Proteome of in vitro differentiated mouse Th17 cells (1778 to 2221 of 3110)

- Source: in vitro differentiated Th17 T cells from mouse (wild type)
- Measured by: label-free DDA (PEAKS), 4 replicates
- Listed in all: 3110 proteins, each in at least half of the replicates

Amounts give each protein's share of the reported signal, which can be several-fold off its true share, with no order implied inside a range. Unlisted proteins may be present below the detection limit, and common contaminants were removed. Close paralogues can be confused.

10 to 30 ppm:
Aaas (Aladin); Abi3 (ABI gene family member 3); Acot13 (Acyl-coenzyme A thioesterase 13); Acsl3 (Fatty acid CoA ligase Acsl3); Actbl2 (Beta-actin-like protein 2); Acy1 (Aminoacylase-1); Adarb1 (Double-stranded RNA-specific editase 1); Adpgk (ADP-dependent glucokinase); Afg2a (ATPase family gene 2 protein homolog A); Ago3 (Protein argonaute-3); Ahctf1 (Protein ELYS); Ak3 (GTP:AMP phosphotransferase AK3, mitochondrial); Akap8 (A-kinase anchor protein 8); Akr1b8 (Aldose reductase-related protein 2); Alad (Delta-aminolevulinic acid dehydratase); Aldh7a1 (Alpha-aminoadipic semialdehyde dehydrogenase); Ampd2 (AMP deaminase 2); Ankrd44 (Serine/threonine-protein phosphatase 6 regulatory ankyrin repeat subunit B); Ap1m2 (AP-1 complex subunit mu-2); Ap2s1 (AP-2 complex subunit sigma); Ap4b1 (AP-4 complex subunit beta-1); Apmap (Adipocyte plasma membrane-associated protein); Apoo (MICOS complex subunit Mic26); Appl1 (DCC-interacting protein 13-alpha); Aqr (RNA helicase aquarius); Araf (Serine/threonine-protein kinase A-Raf).
Arhgap30 (Rho GTPase-activating protein 30); Arhgef2 (Rho guanine nucleotide exchange factor 2); Arih1 (E3 ubiquitin-protein ligase ARIH1); Arl2 (ADP-ribosylation factor-like protein 2); Arrb1 (Beta-arrestin-1); Atg3 (Ubiquitin-like-conjugating enzyme ATG3); Atp4a (Potassium-transporting ATPase alpha chain 1); Atp6v0d1 (V-type proton ATPase subunit d 1); Atp6v1d (V-type proton ATPase subunit D); Atrx (Transcriptional regulator ATRX); Atxn10 (Ataxin-10); Babam2 (BRISC and BRCA1-A complex member 2); Bacc1 (BPTF-associated chromatin complex component 1); Bach2 (Transcription regulator protein BACH2); Bcap31 (B-cell receptor-associated protein 31); Bccip (BRCA2 and CDKN1A-interacting protein); Bcl11b (B-cell lymphoma/leukemia 11B); Bcl2 (Apoptosis regulator Bcl-2); Bcl2l13 (Bcl-2-like protein 13); Bola1 (BolA-like protein 1); Braf (Serine/threonine-protein kinase B-raf); Capn2 (Calpain-2 catalytic subunit); Castor1 (Cytosolic arginine sensor for mTORC1 subunit 1); Cc2d1b (Coiled-coil and C2 domain-containing protein 1B); Ccdc47 (PAT complex subunit CCDC47); Ccdc88b (Coiled-coil domain-containing protein 88B).
Cd3g (T-cell surface glycoprotein CD3 gamma chain); Cdc73 (Parafibromin); Cdk1 (Cyclin-dependent kinase 1); Cdk3 (Cyclin-dependent kinase 3); Celf1 (CUGBP Elav-like family member 1); Cfap20 (Cilia- and flagella-associated protein 20); Chchd3 (MICOS complex subunit Mic19); Chlsn (Cholesin); Chm (Rab proteins geranylgeranyltransferase component A 1); Chrac1 (Chromatin accessibility complex protein 1); Chtop (Chromatin target of PRMT1 protein); Cisd2 (CDGSH iron-sulfur domain-containing protein 2); Clasp2 (CLIP-associating protein 2); Clns1a (Methylosome subunit pICln); Clpx (ATP-dependent clpX-like chaperone, mitochondrial); Cluh (Clustered mitochondria protein homolog); Cnot9 (CCR4-NOT transcription complex subunit 9); Cnp (2',3'-cyclic-nucleotide 3'-phosphodiesterase); Coasy (Bifunctional coenzyme A synthase); Cops5 (COP9 signalosome complex subunit 5); Cox15 (Heme A synthase COX15); Crabp2 (Cellular retinoic acid-binding protein 2); Creb1 (Cyclic AMP-responsive element-binding protein 1); Cstf1 (Cleavage stimulation factor subunit 1); Ctss (Cathepsin S); Cul3 (Cullin-3).
Cyth1 (Cytohesin-1); Czib (CXXC motif containing zinc binding protein); Dbt (Lipoamide acyltransferase component of branched-chain alpha-keto acid dehydrogenase complex, mitochondrial); Dcaf13 (DDB1- and CUL4-associated factor 13); Dcp1a (mRNA-decapping enzyme 1A); Dcun1d1 (DCN1-like protein 1); Ddi2 (Protein DDI1 homolog 2); Ddx54 (ATP-dependent RNA helicase DDX54); Ddx56 (Probable ATP-dependent RNA helicase DDX56); Dhcr7 (7-dehydrocholesterol reductase); Dhrs1 (Dehydrogenase/reductase SDR family member 1); Dhx29 (ATP-dependent RNA helicase DHX29); Dhx30 (ATP-dependent RNA helicase DHX30); Diaph1 (Protein diaphanous homolog 1); Dnaaf10 (Dynein axonemal assembly factor 10); Dnajc10 (DnaJ homolog subfamily C member 10); Dnajc11 (DnaJ homolog subfamily C member 11); Dnttip2 (Deoxynucleotidyltransferase terminal-interacting protein 2); Dpf2 (Zinc finger protein ubi-d4); Dpm1 (Dolichol-phosphate mannosyltransferase subunit 1); Dpy19l3 (Protein C-mannosyl-transferase DPY19L3); Dstn (Destrin); Dynlt1 (Dynein light chain Tctex-type 1); Ech1 (Delta(3,5)-Delta(2,4)-dienoyl-CoA isomerase, mitochondrial); Echdc1 (Ethylmalonyl-CoA decarboxylase); Ecm1 (Extracellular matrix protein 1).
Eefsec (Selenocysteine-specific elongation factor); Efhd1 (EF-hand domain-containing protein D1); Eif1b (Eukaryotic translation initiation factor 1b); Eif2d (Eukaryotic translation initiation factor 2D); Eif4a2 (Eukaryotic initiation factor 4A-II); Elmo2 (Engulfment and cell motility protein 2); Eloa (Elongin-A); Elp2 (Elongator complex protein 2); Emc1 (ER membrane protein complex subunit 1); Emc4 (ER membrane protein complex subunit 4); Eny2 (Transcription and mRNA export factor ENY2); Epb41 (Protein 4.1); Epb41l2 (Band 4.1-like protein 2); Eps15 (Epidermal growth factor receptor substrate 15); Eps15l1 (Epidermal growth factor receptor substrate 15-like 1); Ergic1 (Endoplasmic reticulum-Golgi intermediate compartment protein 1); Etfdh (Electron transfer flavoprotein-ubiquinone oxidoreductase, mitochondrial); Exosc5 (Exosome complex component RRP46); Exosc6 (Exosome complex component MTR3); Exosc9 (Exosome complex component RRP45); Faah (Fatty-acid amide hydrolase 1); Faim (Fas apoptotic inhibitory molecule 1); Fdx1 (Adrenodoxin, mitochondrial); Fkbp2 (Peptidyl-prolyl cis-trans isomerase FKBP2); Flot1 (Flotillin-1); Fosl2 (Fos-related antigen 2).
Frg1 (Protein FRG1); Ftl2 (Ferritin light chain 2); Fxyd5 (FXYD domain-containing ion transport regulator 5); Fyn (Tyrosine-protein kinase Fyn); G3bp2 (Ras GTPase-activating protein-binding protein 2); Gabpa (GA-binding protein alpha chain); Gak (Cyclin-G-associated kinase); Galk2 (N-acetylgalactosamine kinase); Gcat (2-amino-3-ketobutyrate coenzyme A ligase, mitochondrial); Gemin5 (Gem-associated protein 5); Get4 (Golgi to ER traffic protein 4 homolog); Gfpt2 (Glutamine--fructose-6-phosphate aminotransferase [isomerizing] 2); Ghitm (Growth hormone-inducible transmembrane protein); Gigyf2 (GRB10-interacting GYF protein 2); Gimap3 (GTPase IMAP family member 3); Gimap5 (GTPase IMAP family member 5); Gla (Alpha-galactosidase A); Glb1 (Beta-galactosidase); Glrx5 (Glutaredoxin-related protein 5, mitochondrial); Gmppa (Mannose-1-phosphate guanylyltransferase regulatory subunit alpha); Gna13 (Guanine nucleotide-binding protein subunit alpha-13); Golt1b (Vesicle transport protein GOT1B); Grwd1 (Glutamate-rich WD repeat-containing protein 1); Gsdmd (Gasdermin-D); Gsk3b (Glycogen synthase kinase-3 beta); Gss (Glutathione synthetase).
Gtf2e1 (General transcription factor IIE subunit 1); Gtf2e2 (General transcription factor IIE subunit 2); Gyg1 (Glycogenin-1); H3-3a (Histone H3.3); Hccs (Holocytochrome c-type synthase); Hdac2 (Histone deacetylase 2); Hdac7 (Histone deacetylase 7); Hdhd2 (Haloacid dehalogenase-like hydrolase domain-containing protein 2); Helb (DNA helicase B); Hibch (3-hydroxyisobutyryl-CoA hydrolase, mitochondrial); Hmbs (Porphobilinogen deaminase); Hmgcs1 (Hydroxymethylglutaryl-CoA synthase, cytoplasmic); Hmgn5 (High mobility group nucleosome-binding domain-containing protein 5); Hpf1 (Histone PARylation factor 1); Hsd17b8 ((3R)-3-hydroxyacyl-CoA dehydrogenase); Hspa1l (Heat shock 70 kDa protein 1-like); Htra2 (Serine protease HTRA2, mitochondrial); Ifitm2 (Interferon-induced transmembrane protein 2); Il2ra (Interleukin-2 receptor subunit alpha); Il6 (Interleukin-6); Inpp1 (Inositol polyphosphate 1-phosphatase); Inpp5d (Phosphatidylinositol 3,4,5-trisphosphate 5-phosphatase 1); Ints1 (Integrator complex subunit 1); Ints3 (Integrator complex subunit 3); Ipo11 (Importin-11); Irf3 (Interferon regulatory factor 3).
Isoc2a (Isochorismatase domain-containing protein 2A); Iws1 (Protein IWS1 homolog); Jpt2 (Jupiter microtubule associated homolog 2); Kbtbd11 (Kelch repeat and BTB domain-containing protein 11); Kdm3b (Lysine-specific demethylase 3B); Klc1 (Kinesin light chain 1); Kri1 (Protein KRI1 homolog); Lamtor2 (Ragulator complex protein LAMTOR2); Lamtor3 (Ragulator complex protein LAMTOR3); Larp4b (La-related protein 4B); Las1l (Ribosomal biogenesis protein LAS1L); Lipe (Hormone-sensitive lipase); Lpcat3 (Lysophospholipid acyltransferase 5); LRWD1 (Leucine-rich repeat and WD repeat-containing protein 1); Luc7l3 (Luc7-like protein 3); Lzic (Protein LZIC); Mad2l1 (Mitotic spindle assembly checkpoint protein MAD2A); Map1s (Microtubule-associated protein 1S); Map2k3 (Dual specificity mitogen-activated protein kinase kinase 3); Map2k4 (Dual specificity mitogen-activated protein kinase kinase 4); Map4k1 (Mitogen-activated protein kinase kinase kinase kinase 1); Map4k4 (Mitogen-activated protein kinase kinase kinase kinase 4); Mat1a (S-adenosylmethionine synthase isoform type-1); Mbd3 (Methyl-CpG-binding domain protein 3); Mcts2 (Malignant T-cell-amplified sequence 2); Mecr (Enoyl-[acyl-carrier-protein] reductase, mitochondrial).
Mfap1b (Microfibrillar-associated protein 1B); Mff (Mitochondrial fission factor); Mfsd10 (Major facilitator superfamily domain-containing protein 10); Mob1b (MOB kinase activator 1B); Mpc2 (Mitochondrial pyruvate carrier 2); Mpst (3-mercaptopyruvate sulfurtransferase); Mrpl10 (Large ribosomal subunit protein uL10m); Mrpl14 (Large ribosomal subunit protein uL14m); Mrpl15 (Large ribosomal subunit protein uL15m); Mrpl21 (Large ribosomal subunit protein bL21m); Mrpl23 (Large ribosomal subunit protein uL23m); Mrpl37 (Large ribosomal subunit protein mL37); Mrpl40 (Large ribosomal subunit protein mL40); Mrpl46 (Large ribosomal subunit protein mL46); Mrps16 (Small ribosomal subunit protein bS16m); Mrps2 (Small ribosomal subunit protein uS2m); Mrps23 (Small ribosomal subunit protein mS23); Mrps27 (Small ribosomal subunit protein mS27); Mrps31 (Small ribosomal subunit protein mS31); Mrps34 (Small ribosomal subunit protein mS34); Msi2 (RNA-binding protein Musashi homolog 2); Mta1 (Metastasis-associated protein MTA1); Mta3 (Metastasis-associated protein MTA3); Mtx1 (Metaxin-1); Myo1c (Unconventional myosin-Ic); Myo9b (Unconventional myosin-IXb).
Naa40 (N-alpha-acetyltransferase 40); Nab2 (NGFI-A-binding protein 2); Napb (Beta-soluble NSF attachment protein); Ndufa2 (NADH dehydrogenase [ubiquinone] 1 alpha subcomplex subunit 2); Ndufb11 (NADH dehydrogenase [ubiquinone] 1 beta subcomplex subunit 11, mitochondrial); Ndufb3 (NADH dehydrogenase [ubiquinone] 1 beta subcomplex subunit 3); Ndufc2 (NADH dehydrogenase [ubiquinone] 1 subunit C2); Ndufs8 (NADH dehydrogenase [ubiquinone] iron-sulfur protein 8, mitochondrial); Necap2 (Adaptin ear-binding coat-associated protein 2); Nelfb (Negative elongation factor B); Nelfcd (Negative elongation factor D); Nemf (Ribosome quality control complex subunit NEMF); Nfu1 (NFU1 iron-sulfur cluster scaffold homolog, mitochondrial); Nmi (N-myc-interactor); Nob1 (RNA-binding protein NOB1); Noc3l (Nucleolar complex protein 3 homolog); Nol11 (Nucleolar protein 11); Nol7 (U3 small nucleolar RNA-associated protein NOL7); Nomo1 (BOS complex subunit NOMO1); Nop16 (Nucleolar protein 16); Nrbp1 (Nuclear receptor-binding protein); Nrdc (Nardilysin); Nsdhl (Sterol-4-alpha-carboxylate 3-dehydrogenase, decarboxylating); Nubp2 (Cytosolic Fe-S cluster assembly factor NUBP2); Nucb2 (Nucleobindin-2); Nudt16 (U8 snoRNA-decapping enzyme).
Nup188 (Nucleoporin NUP188); Nup58 (Nucleoporin p58/p45); Nup85 (Nuclear pore complex protein Nup85); Osbp (Oxysterol-binding protein 1); Osbpl8 (Oxysterol-binding protein-related protein 8); Osgep (tRNA N6-adenosine threonylcarbamoyltransferase); Otud6b (Deubiquitinase OTUD6B); P01852 (T-cell receptor beta-1 chain C region); Pacs1 (Phosphofurin acidic cluster sorting protein 1); Paf1 (RNA polymerase II-associated factor 1 homolog); Pals2 (Protein PALS2); Pam16 (Mitochondrial import inner membrane translocase subunit TIM16); Parn (Poly(A)-specific ribonuclease PARN); Pcmt1 (Protein-L-isoaspartate(D-aspartate) O-methyltransferase); Pdk1 ([Pyruvate dehydrogenase (acetyl-transferring)] kinase isozyme 1, mitochondrial); Pdlim2 (PDZ and LIM domain protein 2); Pdxk (Pyridoxal kinase); Pepd (Xaa-Pro dipeptidase); Pgm3 (Phosphoacetylglucosamine mutase); Pgrmc1 (Membrane-associated progesterone receptor component 1); Phf6 (PHD finger protein 6); Pih1d1 (PIH1 domain-containing protein 1); Pik3r1 (Phosphatidylinositol 3-kinase regulatory subunit alpha); Plcd1 (1-phosphatidylinositol 4,5-bisphosphate phosphodiesterase delta-1); Pld3 (5'-3' exonuclease PLD3); Plpbp (Pyridoxal phosphate homeostasis protein).
Pola1 (DNA polymerase alpha catalytic subunit); Pole3 (DNA polymerase epsilon subunit 3); Polr1c (DNA-directed RNA polymerases I and III subunit RPAC1); Polr2c (DNA-directed RNA polymerase II subunit RPB3); Polr2e (DNA-directed RNA polymerases I, II, and III subunit RPABC1); Ppan (Suppressor of SWI4 1 homolog); Ppm1f (Protein phosphatase 1F); Ppp1r18 (Phostensin); Ppp2r5c (Serine/threonine-protein phosphatase 2A 56 kDa regulatory subunit gamma isoform); Ppp6r1 (Serine/threonine-protein phosphatase 6 regulatory subunit 1); Ppp6r3 (Serine/threonine-protein phosphatase 6 regulatory subunit 3); Pqbp1 (Polyglutamine-binding protein 1); Praf2 (PRA1 family protein 2); Preb (Guanine nucleotide-exchange factor SEC12); Prim2 (DNA primase large subunit); Prkaa1 (5'-AMP-activated protein kinase catalytic subunit alpha-1); Prkaca (cAMP-dependent protein kinase catalytic subunit alpha); Prkca (Protein kinase C alpha type); Prmt8 (Protein arginine N-methyltransferase 8); Prune1 (Exopolyphosphatase PRUNE1); Psmf1 (Proteasome inhibitor PI31 subunit); Pstpip1 (Proline-serine-threonine phosphatase-interacting protein 1); Ptges3 (Prostaglandin E synthase 3); Ptgr3 (Prostaglandin reductase-3); Ptpn23 (Tyrosine-protein phosphatase non-receptor type 23); Pus1 (Pseudouridylate synthase 1 homolog).
Pus7 (Pseudouridylate synthase 7 homolog); Pycr3 (Pyrroline-5-carboxylate reductase 3); Q9D937 (Uncharacterized protein C11orf98 homolog); Rab21 (Ras-related protein Rab-21); Rab27a (Ras-related protein Rab-27A); Rab35 (Ras-related protein Rab-35); Rad50 (DNA repair protein RAD50); Rala (Ras-related protein Ral-A); Ranbp9 (Ran-binding protein 9); Rassf5 (Ras association domain-containing protein 5); Rbm12 (RNA-binding protein 12); Rbm15 (RNA-binding protein 15); Rbm42 (RNA-binding protein 42); Rcsd1 (CapZ-interacting protein); Rela (Transcription factor p65); Rfc1 (Replication factor C subunit 1); Rida (2-iminobutanoate/2-iminopropanoate deaminase); Rif1 (Telomere-associated protein RIF1); Rnaseh2a (Ribonuclease H2 subunit A); Rnaset2a (Ribonuclease T2-A); Rnf114 (E3 ubiquitin-protein ligase RNF114); Rnf130 (E3 ubiquitin-protein ligase RNF130); Rpap3 (RNA polymerase II-associated protein 3); Rpia (Ribose-5-phosphate isomerase); Rpl22l1 (Ribosomal protein eL22-like 1); Rps6ka1 (Ribosomal protein S6 kinase alpha-1).
Rps6ka6 (Ribosomal protein S6 kinase alpha-6); Rraga (Ras-related GTP-binding protein A); Rragc (Ras-related GTP-binding protein C); Rragd (Ras-related GTP-binding protein D); Rrp1 (Ribosomal RNA processing protein 1 homolog A); Runx3 (Runt-related transcription factor 3); Rwdd1 (RWD domain-containing protein 1); Rwdd4 (RWD domain-containing protein 4); Sbno1 (Protein strawberry notch homolog 1); Scamp3 (Secretory carrier-associated membrane protein 3); Scrib (Protein scribble homolog); Scyl2 (SCY1-like protein 2); Sdcbp (Syntenin-1); Sdf4 (45 kDa calcium-binding protein); Sec61a2 (Protein transport protein Sec61 subunit alpha isoform 2); Sec63 (Translocation protein SEC63 homolog); Selenof (Selenoprotein F); Selenoh (Selenoprotein H); Sfxn3 (Sideroflexin-3); Sgta (Small glutamine-rich tetratricopeptide repeat-containing protein alpha); Sh3bgrl (Adapter Sh3bgrl); Sigirr (Single Ig IL-1-related receptor); Sin3a (Paired amphipathic helix protein Sin3a); Slc25a17 (Peroxisomal membrane protein PMP34); Slc25a20 (Mitochondrial carnitine/acylcarnitine carrier protein); Slc25a22 (Mitochondrial glutamate carrier 1).
Slx9 (Ribosome biogenesis protein SLX9 homolog); Smap (Small acidic protein); Smap2 (Stromal membrane-associated protein 2); Smarce1 (SWI/SNF-related matrix-associated actin-dependent regulator of chromatin subfamily E member 1); Sms (Spermine synthase); Snap23 (Synaptosomal-associated protein 23); Snf8 (Vacuolar-sorting protein SNF8); Snrnp27 (U4/U6.U5 small nuclear ribonucleoprotein 27 kDa protein); Snx3 (Sorting nexin-3); Sp1 (Transcription factor Sp1); Sp110 (Sp110 nuclear body protein); Spag7 (Sperm-associated antigen 7); Srgn (Serglycin); Srp14 (Signal recognition particle 14 kDa protein); Srp9 (Signal recognition particle 9 kDa protein); Ssu72 (RNA polymerase II subunit A C-terminal domain phosphatase SSU72); Stag1 (Cohesin subunit SA-1); Stat2 (Signal transducer and activator of transcription 2); Stk10 (Serine/threonine-protein kinase 10); Strip1 (Striatin-interacting protein 1); Strn (Striatin); Stt3b (Dolichyl-diphosphooligosaccharide--protein glycosyltransferase subunit STT3B); Stx4 (Syntaxin-4); Stx5 (Syntaxin-5); Stxbp2 (Syntaxin-binding protein 2); Sun2 (SUN domain-containing protein 2).
Supt4h1a (Transcription elongation factor SPT4-A); Tbcb (Tubulin-folding cofactor B); Tbcel (Tubulin-specific chaperone cofactor E-like protein); Tbrg4 (FAST kinase domain-containing protein 4); Tex10 (Testis-expressed protein 10); Tfam (Transcription factor A, mitochondrial); Thoc5 (THO complex subunit 5 homolog); Thoc6 (THO complex subunit 6 homolog); Thumpd3 (tRNA (guanine(6)-N(2))-methyltransferase THUMP3); Thyn1 (Thymocyte nuclear protein 1); Timm23 (Mitochondrial import inner membrane translocase subunit Tim23); Tm9sf2 (Transmembrane 9 superfamily member 2); Tm9sf3 (Transmembrane 9 superfamily member 3); Tmem165 (Putative divalent cation/proton antiporter TMEM165); Tmem214 (Transmembrane protein 214); Tmem43 (Transmembrane protein 43); Tradd (Tumor necrosis factor receptor type 1-associated DEATH domain protein); Trappc3 (Trafficking protein particle complex subunit 3); Trim25 (E3 ubiquitin/ISG15 ligase TRIM25); Trip12 (E3 ubiquitin-protein ligase TRIP12); Trip13 (Pachytene checkpoint protein 2 homolog); Trmt1l (tRNA (guanine(27)-N(2))-dimethyltransferase); Tubg2 (Tubulin gamma-2 chain); Tyms (Thymidylate synthase); Uba5 (Ubiquitin-like modifier-activating enzyme 5); Ube2h (Ubiquitin-conjugating enzyme E2 H).
Ube2o ((E3-independent) E2 ubiquitin-conjugating enzyme UBE2O); Ube2z (Ubiquitin-conjugating enzyme E2 Z); Ubqln4 (Ubiquilin-4); Ubr5 (E3 ubiquitin-protein ligase UBR5); Ubxn4 (UBX domain-containing protein 4); Urod (Uroporphyrinogen decarboxylase); Usp10 (Ubiquitin carboxyl-terminal hydrolase 10); Usp9x (Ubiquitin carboxyl-terminal hydrolase 9X); Utp14b (U3 small nucleolar RNA-associated protein 14 homolog B); Utp18 (U3 small nucleolar RNA-associated protein 18 homolog); Vamp3 (Vesicle-associated membrane protein 3); Vps26b (Vacuolar protein sorting-associated protein 26B); Vps36 (Vacuolar protein-sorting-associated protein 36); Wapl (Wings apart-like protein homolog); Wdr82 (WD repeat-containing protein 82); Wnk1 (Serine/threonine-protein kinase WNK1); Xab2 (Pre-mRNA-splicing factor SYF1); Xrcc5 (X-ray repair cross-complementing protein 5); Ybx3 (Y-box-binding protein 3); Ylpm1 (YLP motif-containing protein 1); Yme1l1 (ATP-dependent zinc metalloprotease YME1L1); Ythdf2 (YTH domain-containing family protein 2); Zbtb8os (Protein archease); Zc3h12d (Probable ribonuclease ZC3H12D); Zc3h15 (Zinc finger CCCH domain-containing protein 15); Zc3h18 (Zinc finger CCCH domain-containing protein 18).
Zc3hc1 (Zinc finger C3HC-type protein 1); Zranb2 (Zinc finger Ran-binding domain-containing protein 2).